Title: Chromatin-remodeling ATPase INO80 (INO80), Homo sapiens

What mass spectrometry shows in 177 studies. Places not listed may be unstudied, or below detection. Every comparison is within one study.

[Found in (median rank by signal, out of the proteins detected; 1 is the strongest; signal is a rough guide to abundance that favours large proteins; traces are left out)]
- vertebra bone marrow: #780 of 5400 (1 study)
- NIH:OVCAR-3 cells: #1100 of 4900 (1 study)
- Merkel cell carcinoma xenograft tumor (Homo sapiens with Mus musculus): #1800 of 11000 (1 study)
- soleus muscle: #1400 of 5800 (1 study)
- hESC-derived organoids: #1600 of 7200 (1 study)
- A2780 cells: #1600 of 4900 (1 study)
- JJN-3 cells: #2200 of 8400 (1 study)
- pelvis bone marrow: #1900 of 5500 (1 study)
- KBM-7 cells: #2300 of 7500 (1 study)
- NCI-H929 cells: #2500 of 8500 (1 study)
- PANC-1 cells: #2600 of 8500 (2 studies, 1500 to 3800)
- OVCAR-8 cells: #2400 of 6600 (1 study)
- pancreas: #2300 of 6200 (1 study)
- A549 cells (Homo sapiens with Influenza A virus): #2800 of 8600 (1 study)
- liver metastasis: #2600 of 7000 (1 study)
- D283 Med cells: #3000 of 9600 (1 study)
- IGROV1 cells: #2200 of 5200 (1 study)
- OVSAHO cells: #2200 of 5000 (1 study)
- NALM-6 cells: #3000 of 8100 (1 study)
- ES-2 cells: #2400 of 4800 (1 study)
- H441 cells: #3000 of 7600 (1 study)
- LP-1 cells: #3200 of 8100 (1 study)
- OCI-Ly1 cells: #3200 of 7900 (1 study)
- skull bone marrow: #2300 of 4300 (1 study)
- skeletal muscle: #2600 of 5100 (1 study)
- SEM cells: #3400 of 8100 (1 study)
- CaOV3 cells: #2700 of 5000 (1 study)
- KURAMOCHI cells: #2800 of 5100 (1 study)
- OPM-2 cells: #3500 of 8100 (1 study)
- TEX cells: #3200 of 6800 (1 study)
- SK-BR-3 cells: #2900 of 5600 (1 study)
- RC-K8 cells: #3500 of 7800 (1 study)
- U937 cells: #3400 of 7300 (1 study)
- MM.1S cells: #3700 of 8300 (1 study)
- MDA-MB-231-LM2 cells: #3000 of 5600 (1 study)
- BT-20 cells: #3600 of 8100 (1 study)
- LS180 cells: #4300 of 11000 (1 study)
- embryoid bodies: #3500 of 7200 (1 study)
- MOLT-4 cells: #2900 of 5000 (1 study)
- TIG-3 cells: #3400 of 6700 (1 study)
- mesenchymal stem cells: #3400 of 6800 (1 study)
- cerebral cortex: #3100 of 5600 (1 study)
- HFFF-TERT fibroblasts (Homo sapiens with Human betaherpesvirus 5): #3700 of 7800 (1 study)
- N/TERT-1 keratinocytes: #3600 of 6900 (1 study)
- cancer cell lines: #3800 of 7300 (1 study)
- Flp-In T-REx 293 cells: #4000 of 8300 (1 study)
- LNCaP AI cells: #3700 of 6700 (1 study)
- trophectoderm-like cells: #4200 of 8600 (1 study)
- K562 cells: #4100 of 8100 (5 studies, 2100 to 4900)
- RKO cells: #3800 of 7000 (3 studies, 2200 to 4300)
- HAP1 cells: #3900 of 7100 (3 studies, 940 to 5000)
- CD4+ T cells: #4100 of 7700 (2 studies, 3200 to 5000)
- SUM159PT cells: #3600 of 6000 (2 studies, 3500 to 3700)
- Hs 578T cells: #3600 of 5800 (1 study)
- HT-1080 cells: #4300 of 8500 (2 studies, 3900 to 4800)
- ovarian clear cell carcinoma cells: #3700 of 6100 (1 study)
- fibroblasts (Homo sapiens with Human betaherpesvirus 5): #3900 of 6900 (1 study)
- T47D cells: #3500 of 5600 (1 study)
- VL-17A cells: #3700 of 6100 (1 study)
- Huh7 cells (Homo sapiens with Severe acute respiratory syndrome coronavirus 2): #4200 of 7600 (1 study)
- MEL202 R625G-DEG cells: #4300 of 7900 (1 study)
- HCT116 cells: #4500 of 8700 (5 studies, 4300 to 5700)
- HaCaT cells (Homo sapiens with Human alphaherpesvirus 1): #4000 of 6600 (1 study)
- A375 cells: #4500 of 8500 (2 studies, 4400 to 4600)
- fibroblasts: #4300 of 7600 (1 study)
- PLB-985 cells: #3800 of 5900 (1 study)
- A549 cells: #4400 of 8000 (4 studies, 1900 to 5600)
- MCF10A cells: #3900 of 6300 (3 studies, 3500 to 6100)
- 1BR3-hTERT cells: #4200 of 7400 (1 study)
- T-ALL cells: #4300 of 7500 (1 study)
- MIA PaCa-2 cells: #4400 of 7700 (2 studies, 4200 to 4600)
- iPSC-derived cardiomyocytes: #5300 of 11000 (1 study)
- renal proximal tubular epithelial cells (Homo sapiens with BK polyomavirus): #4100 of 6400 (1 study)
- SK-MEL-28 cells: #5300 of 11000 (1 study)
- NCI-H660 cells: #5000 of 9500 (1 study)
- medulloblastoma: #4600 of 8200 (1 study)
- embryonic stem cells: #4800 of 8900 (3 studies, 3500 to 5600)
- 1321N1 cells: #5300 of 11000 (1 study)
- foreskin fibroblasts: #4400 of 7200 (1 study)
- RD cells: #4500 of 7700 (2 studies, 3500 to 5500)
- MCF7 cells: #4600 of 8100 (6 studies, 620 to 6100)
- medulloblastoma tumor: #4700 of 8300 (1 study)
- MDA-MB-468 cells: #4700 of 8200 (2 studies, 3700 to 5600)
- Huh7 cells (Homo sapiens with MERS coronavirus): #4300 of 6900 (1 study)
- 293T cells: #4500 of 7600 (1 study)
- PSN1 cells: #4900 of 8900 (1 study)
- OVCAR-3 cells: #4900 of 8700 (2 studies, 4700 to 5100)
- 293T cells (Homo sapiens with Severe acute respiratory syndrome coronavirus 2): #4600 of 7600 (1 study)
- BT-474 cells: #4600 of 7700 (2 studies, 3600 to 5600)
- hTERT RPE-1 cells: #4500 of 7100 (1 study)
- RS4;11 cells: #4000 of 5800 (1 study)
- induced pluripotent stem cells: #4600 of 7700 (4 studies, 3400 to 6300)
- MD55A3 cells: #4700 of 7700 (1 study)
- Huh7 cells: #4600 of 7600 (5 studies, 4100 to 6400)
- MV4-11 cells: #4900 of 8400 (2 studies, 4700 to 5200)
- SK-N-BE(2) cells: #4700 of 7600 (1 study)
- KM12 cells: #4400 of 6700 (1 study)
- HFFF-TERT fibroblasts (Homo sapiens with human cytomegalovirus): #4600 of 7300 (1 study)
- HEK293T cells: #4800 of 7800 (5 studies, 2300 to 5200)
- SH-SY5Y cells: #5200 of 9400 (5 studies, 2700 to 5600)
- NCI-H1568 cells: #4600 of 7200 (1 study)
- THP-1 cells: #4200 of 6100 (3 studies, 1800 to 4900)
- dermal microvascular endothelial cells: #4400 of 6500 (1 study)
- iPSC-derived neural cells: #5000 of 8300 (1 study)
- renal proximal tubular epithelial cells: #4400 of 6400 (1 study)
- IMR-90 cells: #5100 of 8500 (1 study)
- LS1034 cells: #4900 of 7900 (1 study)
- LM2 cells: #4800 of 7400 (1 study)
- SW1990 cells: #4700 of 7000 (1 study)
- TT cells: #5000 of 8100 (1 study)
- CD34+ hematopoietic stem/progenitor cells: #4700 of 7000 (1 study)
- Jurkat cells: #4900 of 7700 (3 studies, 3900 to 5100)
- SU.86.86 cells: #5000 of 7900 (1 study)
- JHOC-5 cells: #4700 of 6900 (2 studies, 3300 to 6000)
- HT-29 cells: #5100 of 8300 (4 studies, 2000 to 5600)
- LNCaP cells: #5300 of 8800 (1 study)
- neural progenitor cells: #4900 of 7500 (2 studies, 4700 to 5100)
- HEK293 Flp-In cells: #5200 of 8400 (1 study)
- HMC3 cells: #5200 of 8200 (1 study)
- KYSE-270 cells: #5200 of 8300 (1 study)
- prostate cancer cells: #5600 of 9600 (1 study)
- 22Rv1 cells: #5000 of 7300 (1 study)
- MDA-MB-231 cells: #4900 of 7300 (3 studies, 3200 to 5000)
- DLD-1 cells: #5500 of 8900 (3 studies, 4600 to 6100)
- HaCaT cells: #5300 of 8400 (3 studies, 3400 to 5800)
- HepG2 cells: #5300 of 8200 (6 studies, 3600 to 5600)
- SNU-C5 cells: #5200 of 8000 (1 study)
- SNU-C5 cells (Homo sapiens with Escherichia coli): #5600 of 9100 (1 study)
- HEK293 cells: #5400 of 8200 (11 studies, middle half 4800 to 5600)
- kidney tubular epithelial cells: #5800 of 9200 (1 study)
- SW620 cells: #5400 of 7900 (1 study)
- cultured cancer cells: #5500 of 8300 (1 study)
- ARPE-19 cells: #5500 of 8300 (1 study)
- SW480 cells: #5400 of 7900 (3 studies, 4000 to 6000)
- SK-MEL-147 cells: #5400 of 8000 (1 study)
- LPS141 cells: #5700 of 8200 (1 study)
- SW1463 cells: #5800 of 8600 (1 study)
- colorectal tumor: #6400 of 10000 (1 study)
- head and neck squamous cell carcinoma tumor: #6200 of 9200 (1 study)
- PC-3 cells: #6200 of 9000 (1 study)

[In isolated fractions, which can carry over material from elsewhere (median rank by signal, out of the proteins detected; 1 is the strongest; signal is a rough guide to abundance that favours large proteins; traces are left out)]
- U2OS cells, chromatin: #600 of 3100 (1 study)
- Huh7 cells, nucleus: #1200 of 4200 (1 study)

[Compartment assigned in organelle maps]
- nucleus: NCI-H1568 cells, NCI-H1975 cells, NCI-H2009 cells, HEK293 cells, iNeurons
- nucleus, including nucleolus: HCC827 cells, NCI-H322 cells

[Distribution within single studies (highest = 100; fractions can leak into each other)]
- COG-LL-355h cells 100, MHH-CALL-4 cells 83, 380 cells 79, TMD5 cells 63, down to A3 cells 32
- NIH:OVCAR-3 cells 100, A2780 cells 63, OVSAHO cells 46, IGROV1 cells 40, down to SK-OV-3 cells 22
- fractions of neural stem cells: nucleus 100, whole 14, cytosol 13
- fractions of HEK293T cells: microsomes 100, whole 55, SEC61b-positive ER membrane vesicles 51

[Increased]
- human EW-1 Ewing sarcoma cells with doxycycline-inducible EWSR1-FLI1 shRNA | doxycycline-induced EWSR1-FLI1 knockdown vs untreated | 1.5-fold (n=3)
- human HL-60 clone 15 cells | sodium butyrate plus IL-5 (5 days) vs undifferentiated | 2.1-fold (n=4)
- human HT-29 colorectal adenocarcinoma cells | 25 µM mitragynine (24 h) vs DMSO vehicle | 1.6-fold (n=5)
- human HT-29 colorectal adenocarcinoma cells | 50 µM mitragynine (24 h) vs DMSO vehicle | 2.3-fold (n=5)
- human Ff-I01 iPSCs differentiated into hepatocyte-like cells in 2D culture | day 9 of differentiation vs day 0 iPSCs | 1.5-fold (n=3)
- human Ff-I01 iPSCs differentiated into hepatocyte-like cells in 2D culture | day 11 of differentiation vs day 0 iPSCs | 1.5-fold (n=3)
- full-thickness skin biopsies from leg wounds of healthy older adults | 2 days after wounding vs 1 day after wounding | 2-fold (n=14)

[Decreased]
- BRAF-inhibitor-resistant human A375R melanoma cells selected with PLX4032 vs human A375 melanoma cells | BRAF-inhibitor-resistant A375R vs parental A375, both DMSO-treated | 1.9-fold (n=4)
- adrenal gland tissue from children | adrenocortical tumour vs normal adrenal tissue | 1.5-fold (n=32)
- primary B cells isolated from human peripheral blood and cultured | EBV infection (4 days) vs uninfected | 1.6-fold (n=3)
- primary B cells isolated from human peripheral blood and cultured | EBV infection (7 days) vs uninfected | 1.8-fold (n=3)
- primary B cells isolated from human peripheral blood and cultured | EBV infection (14 days) vs uninfected | 1.8-fold (n=3)
- primary B cells isolated from human peripheral blood and cultured | EBV infection (28 days) vs uninfected | 2-fold (n=3)
- human CHLA-10 Ewing sarcoma cells with doxycycline-inducible EWSR1-FLI1 shRNA | doxycycline-induced EWSR1-FLI1 knockdown vs untreated | 1.7-fold (n=3)
- 10-week cortical organoids differentiated from human induced pluripotent stem cells vs human induced pluripotent stem cells (UCLiOO017-A-1 line) | cortical organoids (IDMA medium) vs undifferentiated iPSCs | quantified only in iPSC (n=3)
- proliferative early-passage human IMR90 lung fibroblasts | DMAG-17 (3 days) vs untreated | 2.1-fold (n=3)
- H9 human embryonic stem cells differentiating into induced neurons by NGN2 induction | day 2 vs day 0 of neuronal differentiation | 1.3-fold (n=2)
- H9 human embryonic stem cells differentiating into induced neurons by NGN2 induction | day 6 vs day 0 of neuronal differentiation | 1.5-fold (n=2)
- H9 human embryonic stem cells differentiating into induced neurons by NGN2 induction | day 8 vs day 0 of neuronal differentiation | 1.5-fold (n=2)
- H9 human embryonic stem cells differentiating into induced neurons by NGN2 induction | day 10 vs day 0 of neuronal differentiation | 1.4-fold (n=2)
- H9 human embryonic stem cells differentiating into induced neurons by NGN2 induction | day 12 vs day 0 of neuronal differentiation | 1.4-fold (n=2)
- human iPSC-derived cells carrying doxycycline-inducible NGN2, cultured feeder-free | day 7 of neuronal induction vs undifferentiated iPSCs | 1.5-fold (n=3)
- human iPSC-derived endothelial cells vs human induced pluripotent stem cells | iPSC-derived endothelial cells (day 21) vs undifferentiated iPSCs | 2.9-fold (n=3)
- human KOLF2.1J iPSCs differentiated into neurons in culture | day 14 of neuronal differentiation vs undifferentiated iPSCs | 1.5-fold (n=5)
- human KOLF2.1J iPSCs differentiated into neurons in culture | day 21 of neuronal differentiation vs undifferentiated iPSCs | 1.8-fold (n=5)
- NP-40-soluble proteins of human K562 cells | heat shock (2 h recovery) vs mock shock | 2.1-fold (n=3)
- immortalized human KM155C25 skeletal muscle satellite cells | differentiation day 3 (72 h) vs proliferating myoblasts (day -1) | 1.3-fold (n=3)
- immortalized human KM155C25 skeletal muscle satellite cells | differentiation day 4 (96 h) vs proliferating myoblasts (day -1) | 1.4-fold (n=3)
- human MDA-MB-231 breast cancer cells | palbociclib (7 days) vs DMSO, in serum-containing medium | 1.7-fold (n=2)
- human MDA-MB-231 breast cancer cells | palbociclib (7 days) vs DMSO, serum-free medium for the last 24 h | 1.6-fold (n=3)
- human PaTu-8902 pancreatic cancer cells | 5 uM brequinar (7 days) vs DMSO | 1.4-fold (n=3)
- human SH-SY5Y neuroblastoma cells | differentiation for 10 days vs undifferentiated, wild type | 1.6-fold (n=3)
- human WI-38 fibroblast cells | aging vs control | 2.3-fold

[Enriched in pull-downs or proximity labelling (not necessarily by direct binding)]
- tandem affinity purifications from human HEK Flp-In cells | INTS13 C-terminal deletion pull-down vs GFP control, normal growth | quantified only in INTS13 normal (n=4)
- native mononucleosome chromatin immunoprecipitates from human HEK293T cells | VPS72 antibody IP vs GFP antibody IP | quantified only in VPS72 IP (n=2)
- anti-FLAG pull-downs from human HEK293T cells | Flag-YTHDC1 pull-down vs empty vector pull-down | quantified only in YTHDC1 WT (n=3)
- streptavidin pull-downs from human U2OS Flp-In T-REx cells expressing TurboID fusions, induced with tetracycline for 24 h | TurboID-Δ133p53α pull-down vs TurboID alone | 2.2-fold (n=3)
- streptavidin pull-downs from human U2OS Flp-In T-REx cells expressing TurboID fusions, induced with tetracycline for 24 h | TurboID-Δ133p53β pull-down vs TurboID alone | 2-fold (n=3)

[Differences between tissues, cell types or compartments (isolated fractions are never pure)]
- Homo sapiens CD4+ T cells | nucleus vs cytosol, resting cells | 8.7-fold higher (n=3)
- Homo sapiens | fibroblasts vs iPSCs | 1.4-fold lower (n=3)
- Homo sapiens foreskin fibroblasts | nuclear vs cytoplasmic fraction, mock-infected | 2.6-fold higher (n=3)
- human HEK293T cells expressing cleavable epitope-tagged SEC61b | microsomes vs cell lysate | 1.7-fold higher (n=3)
- Homo sapiens | HUVECs vs iPSCs | 4-fold lower (n=3)
- Homo sapiens | KURAMOCHI vs NIHOVCAR3 cells | 3.2-fold lower (n=6)
- human neural stem cells | nucleus vs whole cell input | 5.9-fold higher (n=4)
- human neural stem cells | nucleus vs cytosol | 7.9-fold higher (n=4)

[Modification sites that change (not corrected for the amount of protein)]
- S1516 phosphorylation (Q9ULG1): human DLD-1 cells | 10% serum (10 min) vs untreated | 22-fold higher (n=4)
- S468 phosphorylation (Q9ULG1): human BL-2 Burkitt lymphoma cells | 30 min anti-IgM stimulation vs unstimulated, both with DMSO solvent | 1.6-fold higher (n=2)
- S468 phosphorylation (Q9ULG1): human NCI-H358 lung cancer cells | MRTX1257 (24 h) vs DMSO | 1.5-fold lower (n=4)
- S51 phosphorylation (Q9ULG1): human SW837 colorectal cancer cells | MRTX1257 (72 h) vs DMSO | 1.5-fold higher (n=4)